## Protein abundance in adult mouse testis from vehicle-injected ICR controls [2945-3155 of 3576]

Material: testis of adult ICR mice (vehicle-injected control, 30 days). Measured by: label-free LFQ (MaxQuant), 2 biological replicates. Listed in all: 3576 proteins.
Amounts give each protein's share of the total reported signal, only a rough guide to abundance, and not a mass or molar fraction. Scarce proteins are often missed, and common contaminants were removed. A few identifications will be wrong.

* Itm2b — 9.3 ppm
* Itga6 — 9.2 ppm, seen in 1 of 2
* Ift57 — 9.2 ppm, seen in 1 of 2
* Armc1 — 9.2 ppm
* Gtpbp1 — 9.2 ppm
* Mkrn1 — 9.2 ppm
* Plin1 — 9.2 ppm, seen in 1 of 2
* Cst3 — 9.2 ppm
* Sardh — 9.1 ppm
* Actr1b — 9.1 ppm
* Axdnd1 — 9.1 ppm
* Fbxo7 — 9.1 ppm
* Smpd4 — 9.1 ppm
* Exosc5 — 9.1 ppm
* Msra — 9.1 ppm
* Bckdhb — 9.1 ppm
* Lima1 — 9 ppm
* Slc16a7 — 9 ppm
* Glrx — 9 ppm
* Chmp6 — 9 ppm
* Yy2/Yy1/Zfp42 — 9 ppm
* Spag8 — 8.9 ppm
* Slk — 8.9 ppm
* Ube2g2 — 8.9 ppm
* Acyp2 — 8.9 ppm, seen in 1 of 2
* Dpcd — 8.9 ppm
* Atp5mj — 8.9 ppm
* Abcb6 — 8.9 ppm
* Efemp1 — 8.8 ppm, seen in 1 of 2
* Fam91a1 — 8.8 ppm
* Dnah1 — 8.8 ppm
* Ercc3 — 8.8 ppm
* Exoc3l1 — 8.7 ppm
* Mup18/Mup1/Mup6/… — 8.7 ppm, seen in 1 of 2
* Rfc2 — 8.7 ppm
* Fsip1 — 8.7 ppm
* Tapbp — 8.6 ppm
* Lamtor2 — 8.6 ppm
* Myl6b — 8.6 ppm
* Pex3 — 8.6 ppm
* Gusb — 8.6 ppm
* Setx — 8.6 ppm, seen in 1 of 2
* Katnal1 — 8.6 ppm
* Dnai2 — 8.6 ppm
* Poglut3 — 8.5 ppm
* Smarca4 — 8.5 ppm
* Ermp1 — 8.5 ppm
* Tgoln1/Tgoln2 — 8.5 ppm
* Mipep — 8.5 ppm
* Tpm3 — 8.5 ppm
* Calcoco1 — 8.5 ppm
* Smpdl3b — 8.5 ppm
* Spats2 — 8.4 ppm
* Aldh3b1/Aldh3b3 — 8.4 ppm
* Emc7 — 8.4 ppm
* Cd2ap — 8.4 ppm
* Hnrnph2 — 8.4 ppm
* Smchd1 — 8.4 ppm
* Fhl2 — 8.4 ppm
* Csk — 8.4 ppm
* Ighv5-16 — 8.3 ppm, seen in 1 of 2
* Baiap2 — 8.3 ppm
* Entpd5 — 8.3 ppm
* Dnaaf19 — 8.3 ppm
* Ilvbl — 8.3 ppm
* Gar1 — 8.3 ppm
* Sh3bgrl2 — 8.3 ppm
* Relch — 8.3 ppm
* Fkbpl — 8.3 ppm
* Mark2 — 8.3 ppm
* Aldh18a1 — 8.3 ppm
* Pald1 — 8.2 ppm
* Psmd10 — 8.2 ppm
* Acp2 — 8.2 ppm
* Coa6 — 8.2 ppm
* Slc39a10 — 8.2 ppm, seen in 1 of 2
* Bri3bp — 8.2 ppm
* Pofut2 — 8.2 ppm
* Ddx3y — 8.2 ppm, seen in 1 of 2
* Pctp — 8.2 ppm
* Sephs1 — 8.1 ppm
* Tmco5a — 8.1 ppm
* Hddc3 — 8.1 ppm
* Sppl2b — 8.1 ppm
* Fam118a — 8.1 ppm
* Lemd2 — 8.1 ppm
* Prp4k — 8.1 ppm
* Capn2 — 8.1 ppm
* Vps33b — 8.1 ppm
* Txlna — 8 ppm
* Rab3a — 8 ppm
* Cct8l1 — 8 ppm
* Rufy3 — 8 ppm
* Dvl2/Dvl3 — 8 ppm
* Rsrc2 — 8 ppm, seen in 1 of 2
* Cwc22 — 8 ppm
* Pip4k2c — 8 ppm
* Lnpep — 7.9 ppm
* Polr2c — 7.9 ppm
* Ppp1r13l — 7.9 ppm, seen in 1 of 2
* Rap1a — 7.9 ppm
* Cep55 — 7.9 ppm, seen in 1 of 2
* Plgrkt — 7.9 ppm
* Ythdf3 — 7.9 ppm
* Rars2 — 7.9 ppm
* Bcl2l13 — 7.9 ppm
* Hebp2 — 7.9 ppm
* Lamb2 — 7.9 ppm
* Cavin2 — 7.9 ppm
* Smc5 — 7.9 ppm
* Exoc5 — 7.8 ppm
* Cd68 — 7.8 ppm
* Mtnd1 — 7.8 ppm, seen in 1 of 2
* Sptlc1 — 7.8 ppm
* Rhot1 — 7.8 ppm
* Nmd3 — 7.8 ppm
* Trip11 — 7.8 ppm
* Gba1 — 7.8 ppm
* Lgals3bp — 7.7 ppm, seen in 1 of 2
* Skic8 — 7.7 ppm
* Galk2 — 7.7 ppm
* Nedd1 — 7.7 ppm
* Ctage5 — 7.7 ppm
* Dcaf7 — 7.7 ppm, seen in 1 of 2
* Mms19 — 7.7 ppm
* Ate1 — 7.7 ppm
* Ppp1r8 — 7.7 ppm
* Polr2e — 7.7 ppm, seen in 1 of 2
* Ighv3-6 — 7.7 ppm
* Gosr1 — 7.7 ppm
* Lrrc71 — 7.6 ppm
* Ifi30 — 7.6 ppm
* Cybc1 — 7.6 ppm
* Kif2b — 7.6 ppm
* Cep41 — 7.6 ppm
* Ddx3x — 7.6 ppm
* Papola — 7.6 ppm
* Prodh — 7.5 ppm
* Tspan8 — 7.5 ppm
* Hectd4 — 7.5 ppm
* Rab12 — 7.5 ppm
* Recql — 7.5 ppm
* Itih3 — 7.5 ppm, seen in 1 of 2
* Msh2 — 7.5 ppm
* Arsb — 7.5 ppm
* Timm17b — 7.4 ppm
* Reep2 — 7.4 ppm
* Dnai7 — 7.4 ppm
* Trim69 — 7.4 ppm
* Prr27 — 7.4 ppm
* Nup153 — 7.4 ppm
* Glb1l — 7.4 ppm
* Sun1 — 7.4 ppm, seen in 1 of 2
* Gbe1 — 7.4 ppm
* P2rx4 — 7.3 ppm, seen in 1 of 2
* Sun2 — 7.3 ppm
* Fam241a — 7.3 ppm
* Scfd2 — 7.3 ppm
* Dnajc21 — 7.3 ppm
* Hint3 — 7.2 ppm
* Sqstm1 — 7.2 ppm
* Nhp2 — 7.2 ppm
* Mob1b/Mob1a — 7.2 ppm, seen in 1 of 2
* Larp1b — 7.2 ppm
* Mindy1 — 7.2 ppm
* Pdlim3 — 7.2 ppm
* Tamm41 — 7.2 ppm
* Dag1 — 7.1 ppm
* Ythdc1 — 7.1 ppm
* Cdk16/Cdk17/Cdk18 — 7.1 ppm, seen in 1 of 2
* Mapre2 — 7.1 ppm
* Twf2 — 7.1 ppm
* Pnkd — 7.1 ppm
* Pde10a — 7 ppm
* Chmp1a — 7 ppm, seen in 1 of 2
* Col15a1 — 7 ppm
* Pdpr — 7 ppm
* Gfm1 — 7 ppm
* Ttc38 — 6.9 ppm, seen in 1 of 2
* Coq6 — 6.9 ppm
* Slc2a5 — 6.9 ppm
* Gcdh — 6.9 ppm
* Igkv4-57 — 6.9 ppm
* Snx9 — 6.9 ppm
* Dnah6 — 6.9 ppm
* Prkag1/Prkag2 — 6.8 ppm
* Wipf3 — 6.8 ppm
* Cdc73 — 6.8 ppm
* Ociad2 — 6.7 ppm
* Sec24b — 6.7 ppm
* Pycr3 — 6.7 ppm
* Wasf2 — 6.7 ppm
* Prpf38b — 6.7 ppm
* Cfap70 — 6.7 ppm
* Rbp1 — 6.7 ppm
* Fmod — 6.7 ppm, seen in 1 of 2
* Ddx43 — 6.7 ppm, seen in 1 of 2
* Clcn5 — 6.6 ppm
* Adnp — 6.6 ppm
* Nhlrc2 — 6.6 ppm
* Dpy19l1 — 6.6 ppm
* Pgm2 — 6.6 ppm, seen in 1 of 2
* Cmtm2b — 6.5 ppm
* Ccdc43 — 6.5 ppm
* Gda — 6.5 ppm, seen in 1 of 2
* Tgfbi — 6.5 ppm
* Ftl1 — 6.5 ppm
* Lmf1 — 6.5 ppm
* Sat2 — 6.4 ppm
* Arhgap17 — 6.4 ppm, seen in 1 of 2
* Ada — 6.4 ppm